H1-4 H1.4 linker histone, cluster member in Felis catus [A0A5F5XKM9]

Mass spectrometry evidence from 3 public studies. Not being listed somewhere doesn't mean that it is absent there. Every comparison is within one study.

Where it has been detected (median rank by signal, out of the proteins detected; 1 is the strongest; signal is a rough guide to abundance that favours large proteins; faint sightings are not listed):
  oocytes: #100 of 3200 (1 study)
  connective tissue: #430 of 1800 (1 study)
  adipose tissue: #220 of 350 (1 study)
  renal medulla: #1200 of 2400 (1 study)
  skeletal muscle: #1200 of 2100 (1 study)
  renal cortex: #1500 of 2600 (1 study)